# UBE2O, Ubiquitin conjugating enzyme E2 O in Gallus gallus

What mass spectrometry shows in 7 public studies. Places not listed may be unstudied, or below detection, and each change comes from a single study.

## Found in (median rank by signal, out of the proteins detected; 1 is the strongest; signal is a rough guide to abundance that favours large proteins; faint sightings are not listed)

bursa of Fabricius (Gallus gallus with Reticuloendotheliosis virus)	rank 640 of 5600 (1 study)
brain	rank 900 of 6300 (1 study)
DT40 cells	rank 840 of 5100 (2 studies, 790 to 890)
midbrain	rank 1700 of 5800 (1 study)
chondrogenic micromass culture	rank 1900 of 5900 (1 study)
liver	rank 3000 of 5300 (1 study)

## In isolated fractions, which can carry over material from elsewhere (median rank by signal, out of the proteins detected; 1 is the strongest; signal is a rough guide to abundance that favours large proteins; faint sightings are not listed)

DT40 cells, chromatin	rank 1200 of 4200 (1 study)

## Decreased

day 15 vs day 1 of chondrogenic culture — chondrogenic micromass cultures from chicken embryonic limb bud chondroprogenitor cells — 1.8× (n=3)